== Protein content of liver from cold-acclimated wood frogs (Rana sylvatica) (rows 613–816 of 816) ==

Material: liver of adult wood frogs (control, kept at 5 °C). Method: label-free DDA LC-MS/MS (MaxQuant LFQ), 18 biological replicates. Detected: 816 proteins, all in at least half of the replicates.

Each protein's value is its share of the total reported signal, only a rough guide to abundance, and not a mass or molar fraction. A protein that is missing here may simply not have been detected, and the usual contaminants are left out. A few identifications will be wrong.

AB205_0012570 – ADF-H domain-containing protein | 120 ppm
AB205_0018170 – Prefoldin subunit 2 | 120 ppm, seen in 12 of 18
AB205_0171760 – RRM domain-containing protein | 120 ppm, seen in 12 of 18
A0A2G9RPM8 – Calpain catalytic domain-containing protein | 120 ppm
AB205_0054770 – Molybdopterin domain-containing protein | 120 ppm, seen in 17 of 18
AB205_0163240 – Phospholipase D3 | 120 ppm, seen in 16 of 18
AB205_0106790 – SAB domain-containing protein | 120 ppm, seen in 10 of 18
AB205_0221830 – Importin N-terminal domain-containing protein | 120 ppm
AB205_0131730 – Nuclear pore complex protein Nup93 | 120 ppm, seen in 13 of 18
AB205_0170620 – ZZ-type domain-containing protein | 120 ppm, seen in 15 of 18
AB205_0005860 – DNA damage-binding protein 1 | 120 ppm
A0A2G9RVS9 – Calpain inhibitor | 120 ppm
AB205_0038570 – Guanine nucleotide-binding protein G(K) subunit alpha | 120 ppm
A0A2G9RC19 – Mitochondrial glutamate carrier 1 | 120 ppm
AB205_0174910 – Vps5 domain-containing protein | 120 ppm, seen in 13 of 18
C1C460 – Elongin-C | 120 ppm
PFD5 – Prefoldin subunit 5 | 120 ppm, seen in 16 of 18
A0A2G9R792 – Nop domain-containing protein | 120 ppm
A0A2G9QMK6 – Adenylosuccinate synthase | 120 ppm, seen in 11 of 18
A0A2G9RGR6 – Acyl-CoA_ox_N domain-containing protein | 120 ppm
AB205_0096820 – C2H2-type domain-containing protein | 120 ppm, seen in 11 of 18
AB205_0094560 – Fibronectin | 120 ppm
AB205_0138780 – Vigilin N-terminal KH domain-containing protein | 110 ppm, seen in 15 of 18
AB205_0008830 – Phosphatase PP2A regulatory subunit A/Splicing factor 3B subunit 1-like HEAT repeat domain-containing protein | 110 ppm
AB205_0005870 – MMS1_N domain-containing protein | 110 ppm
AB205_0147890 – RWD domain-containing protein 1 | 110 ppm, seen in 9 of 18
AB205_0178890 – P-type Ca(2+) transporter | 110 ppm, seen in 14 of 18
A0A2G9S6A2 – F-BAR domain-containing protein | 110 ppm
AB205_0106680 – Epoxide hydrolase N-terminal domain-containing protein | 110 ppm, seen in 10 of 18
A0A2G9QM83 – Cathepsin S | 110 ppm, seen in 15 of 18
AB205_0102470 – Protein-serine/threonine phosphatase | 110 ppm, seen in 9 of 18
AB205_0166210 – Pyruvate dehydrogenase E1 component subunit beta | 110 ppm, seen in 17 of 18
AB205_0028560 – Nucleoside-diphosphate kinase | 110 ppm
AB205_0126880 – Clathrin/coatomer adaptor adaptin-like N-terminal domain-containing protein | 110 ppm
AB205_0120760 – Epoxide hydrolase | 110 ppm, seen in 14 of 18
AB205_0049130 – Alpha-L-fucosidase | 110 ppm, seen in 16 of 18
AB205_0138790 – Vigilin | 110 ppm, seen in 13 of 18
AB205_0188950 – Protein kinase domain-containing protein | 110 ppm, seen in 17 of 18
AB205_0066670 – Spectrin beta chain | 110 ppm, seen in 11 of 18
AB205_0164620 – Plug_translocon domain-containing protein | 110 ppm, seen in 17 of 18
A0A2G9SEU0 – Actin-depolymerizing factor | 110 ppm, seen in 10 of 18
AB205_0050800 – Plastin-3 | 110 ppm, seen in 16 of 18
AB205_0066680 – Uncharacterized protein | 110 ppm
AB205_0145290 – Alpha_adaptin_C domain-containing protein | 110 ppm, seen in 17 of 18
PFD6 – Prefoldin subunit 6 | 110 ppm, seen in 13 of 18
AB205_0171350 – GMP_synt_C domain-containing protein | 100 ppm
AB205_0183370 – CBS domain-containing protein | 100 ppm, seen in 17 of 18
A0A2G9RPR6 – High mobility group protein B3 | 100 ppm, seen in 10 of 18
BR44 – Mitochondrial pyruvate carrier | 100 ppm, seen in 11 of 18
AB205_0067850 – AMP-binding domain-containing protein | 99 ppm, seen in 16 of 18
A0A2G9SJ43 – FBA domain-containing protein | 99 ppm, seen in 15 of 18
AB205_0100520 – Uncharacterized protein | 97 ppm, seen in 16 of 18
AB205_0139080 – S1-like domain-containing protein | 96 ppm
AB205_0136730 – L-lactate dehydrogenase | 96 ppm, seen in 16 of 18
AB205_0214260 – Uncharacterized protein | 95 ppm, seen in 9 of 18
AB205_0126870 – Coatomer gamma subunit appendage Ig-like subdomain domain-containing protein | 94 ppm, seen in 16 of 18
AB205_0116150 – Nudix hydrolase domain-containing protein | 94 ppm, seen in 17 of 18
A0A2G9SD75 – 3-phosphoadenosine-5-phosphosulfate synthase | 94 ppm, seen in 16 of 18
AB205_0051550 – SGNH_hydro domain-containing protein | 94 ppm, seen in 12 of 18
AB205_0064610 – eIF3m_C_helix domain-containing protein | 93 ppm
A0A2G9R3K4 – Protein lin-7 homolog B | 93 ppm, seen in 12 of 18
Q7LZF9 – Ribonuclease RCL2 protein | 93 ppm, seen in 17 of 18
AB205_0116080 – Coatomer subunit delta | 93 ppm, seen in 15 of 18
AB205_0002340 – T-complex protein 1 subunit gamma | 93 ppm
AB205_0089770 – Prot_ATP_ID_OB domain-containing protein | 92 ppm
AB205_0016930 – ATPase AAA-type core domain-containing protein | 92 ppm, seen in 13 of 18
AB205_0110160 – Uncharacterized protein | 92 ppm
AB205_0155580 – VWFA domain-containing protein | 90 ppm, seen in 11 of 18
AB205_0114710 – MACPF domain-containing protein | 89 ppm, seen in 12 of 18
AB205_0089670 – Inositol polyphosphate 1-phosphatase | 88 ppm, seen in 17 of 18
A0A2G9S668 – Eukaryotic translation initiation factor 3 subunit B | 88 ppm
AB205_0119150 – NOP5NT domain-containing protein | 87 ppm, seen in 15 of 18
UFM1 – Ubiquitin-fold modifier 1 | 87 ppm, seen in 13 of 18
AB205_0064460 – Cytochrome P450 1A | 85 ppm, seen in 17 of 18
AB205_0152400 – IBB domain-containing protein | 84 ppm
AB205_0124310 – Sm domain-containing protein | 83 ppm, seen in 11 of 18
AB205_0063620 – cAMP-dependent protein kinase type I-alpha regulatory subunit | 83 ppm
AB205_0168830 – ATP-binding cassette sub-family E member 1 | 83 ppm
AB205_0163550 – Allantoate amidinohydrolase | 83 ppm, seen in 12 of 18
AB205_0039560 – ATP-grasp domain-containing protein | 81 ppm, seen in 13 of 18
A0A2G9RP57 – NADH dehydrogenase [ubiquinone] flavoprotein 1, mitochondrial | 81 ppm, seen in 15 of 18
AB205_0035420 – Longin domain-containing protein | 80 ppm, seen in 15 of 18
AB205_0217400 – Adaptin_N domain-containing protein | 79 ppm
AB205_0101450 – PFK domain-containing protein | 77 ppm, seen in 16 of 18
AB205_0083690 – EF-hand domain-containing protein | 77 ppm, seen in 14 of 18
CN166 – RNA transcription, translation and transport factor protein | 77 ppm, seen in 12 of 18
AB205_0139290 – 3-hydroxyisobutyryl-CoA hydrolase, mitochondrial | 77 ppm, seen in 14 of 18
A0A2G9RR74 – Lupus La protein | 76 ppm
AB205_0068700 – IF rod domain-containing protein | 75 ppm, seen in 16 of 18
AB205_0120770 – Epoxide hydrolase | 74 ppm, seen in 12 of 18
AB205_0031770 – PCI domain-containing protein | 74 ppm, seen in 14 of 18
A0A2G9RZQ0 – Uncharacterized protein | 72 ppm, seen in 17 of 18
AB205_0117000 – Paraoxonase | 72 ppm, seen in 16 of 18
AB205_0115830 – Peptidase_M3 domain-containing protein | 72 ppm
A0A2G9NBD4 – DnaJ homolog subfamily A member 1 | 70 ppm, seen in 14 of 18
C1C4V3 – 3,2-trans-enoyl-CoA isomerase, mitochondrial | 70 ppm, seen in 17 of 18
AB205_0171090 – C2 domain-containing protein | 69 ppm, seen in 11 of 18
AB205_0203270 – Glycine amidinotransferase | 69 ppm, seen in 15 of 18
A0A2G9S8D0 – Amidohydro-rel domain-containing protein | 69 ppm, seen in 14 of 18
HS6B – Heat shock protein 67B2 | 68 ppm, seen in 12 of 18
A0A2G9S7I8 – RRM domain-containing protein | 67 ppm, seen in 13 of 18
PHF5A – PHD finger-like domain-containing protein 5A | 67 ppm, seen in 15 of 18
A0A2G9RUF0 – DEAH box protein 9 | 67 ppm
AB205_0125150 – 40S ribosomal protein S23 | 66 ppm, seen in 11 of 18
AB205_0093520 – Septin-type G domain-containing protein | 66 ppm, seen in 9 of 18
ANXA3 – Annexin | 66 ppm, seen in 15 of 18
AB205_0212320 – phosphoethanolamine N-methyltransferase | 65 ppm, seen in 16 of 18
AB205_0122770 – Dynein heavy chain tail domain-containing protein | 65 ppm
AB205_0174300 – PX domain-containing protein | 64 ppm, seen in 16 of 18
AB205_0145790 – UDP-N-acetylhexosamine pyrophosphorylase-like protein 1 | 64 ppm, seen in 14 of 18
AB205_0087170 – Sugar phosphate phosphatase | 64 ppm, seen in 12 of 18
A0A2G9QKX0 – Kinesin-like protein | 64 ppm, seen in 13 of 18
AB205_0101160 – Pribosyltran_N domain-containing protein | 63 ppm
A0A2G9RVZ7 – Protein kinase domain-containing protein | 63 ppm, seen in 10 of 18
AB205_0200850 – Dimethylaniline monooxygenase | 62 ppm, seen in 9 of 18
A0A2G9RLX9 – Uncharacterized protein | 61 ppm, seen in 12 of 18
A0A2G9S9J1 – Peripheral plasma membrane protein CASK | 61 ppm, seen in 12 of 18
AB205_0202000 – SH3 domain-containing protein | 61 ppm, seen in 14 of 18
A0A2G9P1E4 – Cytochrome P450 2B4 | 60 ppm, seen in 10 of 18
AB205_0098550 – GDH/6PGL endoplasmic bifunctional protein | 60 ppm
A0A2G9RZW8 – Dolichyl-diphosphooligosaccharide--protein glycosyltransferase subunit 1 | 60 ppm, seen in 14 of 18
A0A2G9RQ18 – RRM domain-containing protein | 59 ppm, seen in 11 of 18
AB205_0016500 – APH domain-containing protein | 59 ppm, seen in 16 of 18
A0A2G9NX78 – Actin related protein 1A | 59 ppm, seen in 14 of 18
AB205_0070010 – Uncharacterized protein | 59 ppm, seen in 11 of 18
AB205_0079050 – Tropomodulin-2 | 58 ppm, seen in 11 of 18
AB205_0078190 – Vacuolar protein sorting-associated protein 35 | 57 ppm, seen in 13 of 18
A0A2G9S7E9 – T-complex protein 11-like protein 1 | 55 ppm, seen in 13 of 18
AB205_0139280 – 3-hydroxyisobutyryl-CoA hydrolase, mitochondrial | 54 ppm, seen in 12 of 18
A0A2G9RBX2 – Actin-depolymerizing factor | 53 ppm, seen in 11 of 18
AB205_0157890 – Amine oxidase | 53 ppm, seen in 9 of 18
AB205_0142290 – IU_nuc_hydro domain-containing protein | 53 ppm, seen in 10 of 18
CBX3 – Chromobox protein homolog 3 | 52 ppm, seen in 9 of 18
NDUA5 – Complex I subunit B13 | 51 ppm, seen in 14 of 18
A0A2G9RSI6 – protein-synthesizing GTPase | 51 ppm, seen in 11 of 18
AB205_0183500 – PCI domain-containing protein | 50 ppm, seen in 12 of 18
MTAP – S-methyl-5-thioadenosine phosphorylase | 50 ppm, seen in 17 of 18
AB205_0204980 – MPN domain-containing protein | 50 ppm, seen in 17 of 18
AB205_0155430 – PCI domain-containing protein | 49 ppm, seen in 14 of 18
AB205_0179930 – Branched-chain-amino-acid aminotransferase | 49 ppm, seen in 9 of 18
A0A2G9RZV5 – Mannose-6-phosphate isomerase | 48 ppm, seen in 10 of 18
A0A2G9S469 – Coatomer_WDAD domain-containing protein | 47 ppm, seen in 14 of 18
AB205_0163620 – Succinate dehydogenase/fumarate reductase N-terminal domain-containing protein | 47 ppm, seen in 11 of 18
AB205_0161970 – Pept_C1 domain-containing protein | 46 ppm, seen in 9 of 18
AB205_0053380 – Ubiquitinyl hydrolase 1 | 46 ppm, seen in 9 of 18
A0A2G9S391 – Nudix hydrolase domain-containing protein | 46 ppm, seen in 9 of 18
A0A2G9R8R8 – MIF4G domain-containing protein | 45 ppm, seen in 14 of 18
AB205_0197470 – AH receptor-interacting protein | 45 ppm, seen in 13 of 18
AB205_0042770 – FTP domain-containing protein | 45 ppm, seen in 9 of 18
AB205_0034380 – Myosin_tail_1 domain-containing protein | 43 ppm, seen in 11 of 18
LSM2 – U6 snRNA-associated Sm-like protein LSm2 | 43 ppm, seen in 10 of 18
A0A2G9S9U4 – SH3 domain-containing protein | 42 ppm, seen in 12 of 18
AB205_0078380 – ADP-ribosylation factor-like protein 2 | 42 ppm, seen in 14 of 18
VHA-E – Vacuolar proton-ATPase E-subunit | 42 ppm
A0A2G9SJ77 – 2-oxoisovalerate dehydrogenase subunit alpha | 42 ppm, seen in 10 of 18
AB205_0063100 – Dihydrolipoamide acetyltransferase component of pyruvate dehydrogenase complex | 40 ppm, seen in 11 of 18
AB205_0156750 – Core histone macro-H2A | 40 ppm, seen in 9 of 18
A0A2G9RX24 – Ancestral coatomer element 1 Sec16/Sec31 domain-containing protein | 40 ppm, seen in 12 of 18
AB205_0031530 – Calponin-homology (CH) domain-containing protein | 40 ppm, seen in 14 of 18
NUBP2 – Cytosolic Fe-S cluster assembly factor NUBP2 | 40 ppm
AB205_0204650 – Sulfite oxidase | 39 ppm, seen in 10 of 18
AB205_0009430 – 116 kDa U5 small nuclear ribonucleoprotein component | 39 ppm, seen in 15 of 18
AB205_0130000 – Gelsolin-like domain-containing protein | 37 ppm, seen in 10 of 18
AB205_0010590 – Small monomeric GTPase | 35 ppm, seen in 9 of 18
AB205_0045020 – ERAP1_C domain-containing protein | 35 ppm, seen in 14 of 18
AB205_0142770 – SH3 domain-containing protein | 35 ppm, seen in 11 of 18
AB205_0182480 – Myosin_tail_1 domain-containing protein | 35 ppm, seen in 10 of 18
AB205_0048100 – NTR domain-containing protein | 34 ppm, seen in 11 of 18
SPCS2 – Signal peptidase complex subunit 2 | 34 ppm, seen in 12 of 18
AB205_0158090 – PET domain-containing protein | 34 ppm, seen in 13 of 18
AB205_0019410 – Heat shock factor-binding protein 1 | 33 ppm, seen in 14 of 18
A0A2G9SAS9 – BAG6 domain-containing protein | 33 ppm, seen in 17 of 18
AB205_0016370 – U5 small nuclear ribonucleoprotein 200 kDa helicase | 33 ppm
AB205_0007520 – 4HBT domain-containing protein | 31 ppm, seen in 10 of 18
A0A2G9RRM6 – Wiskott-Aldrich syndrome protein family member | 31 ppm, seen in 14 of 18
AB205_0010860 – Adaptin_N domain-containing protein | 30 ppm, seen in 16 of 18
AB205_0102630 – Vesicle-fusing ATPase | 30 ppm, seen in 9 of 18
Q98TT3 – Calcium-transporting ATPase | 30 ppm, seen in 12 of 18
AB205_0138000 – Integrin beta | 30 ppm, seen in 10 of 18
AB205_0084750 – EGF-like domain-containing protein | 29 ppm, seen in 10 of 18
AB205_0134170 – 26S proteasome regulatory subunit RPN11 | 28 ppm, seen in 17 of 18
AB205_0121770 – SERPIN domain-containing protein | 28 ppm, seen in 11 of 18
AB205_0088210 – CAS_CSE1 domain-containing protein | 27 ppm, seen in 10 of 18
Q91304 – Myosin II nonmuscle | 27 ppm, seen in 9 of 18
A0A2G9S818 – ADP-ribosylation factor-like protein 1 | 26 ppm, seen in 12 of 18
AB205_0034050 – NAD_binding_11 domain-containing protein | 25 ppm
AB205_0197500 – PALP domain-containing protein | 25 ppm, seen in 9 of 18
AB205_0189570 – Adaptin_N domain-containing protein | 22 ppm, seen in 9 of 18
IF4E – Eukaryotic translation initiation factor 4E | 21 ppm, seen in 9 of 18
AB205_0134400 – Collagen alpha-3(VI) chain | 20 ppm, seen in 17 of 18
AB205_0057810 – 40S ribosomal protein S15 | 19 ppm, seen in 14 of 18
AB205_0036910 – Dynamin GTPase | 18 ppm, seen in 9 of 18
AB205_0099080 – Uncharacterized protein | 17 ppm, seen in 10 of 18
AB205_0127190 – FMN hydroxy acid dehydrogenase domain-containing protein | 17 ppm, seen in 13 of 18
AB205_0221020 – NACHT domain-containing protein | 16 ppm, seen in 11 of 18
AB205_0006800 – Carbonic anhydrase | 16 ppm, seen in 9 of 18
AB205_0061240 – TOG domain-containing protein | 13 ppm, seen in 17 of 18
A0A2G9NBL4 – Serine/threonine-protein phosphatase 6 regulatory subunit 1 | 13 ppm, seen in 15 of 18
AB205_0113150 – Immunoglobulin-binding protein 1 | 8 ppm, seen in 15 of 18
RPAB3 – DNA-directed RNA polymerases I, II, and III subunit RPABC3 | 5.7 ppm, seen in 10 of 18
A0A2G9S4Z2 – ATP citrate synthase | 5.6 ppm, seen in 17 of 18
A0A2G9SC76 – Superkiller complex protein 8 | 5.6 ppm, seen in 12 of 18
AB205_0022120 – Tryptophan 2,3-dioxygenase | 4.6 ppm, seen in 9 of 18
A0A2G9S604 – Nuclear pore complex protein Nup160 | 3.2 ppm, seen in 9 of 18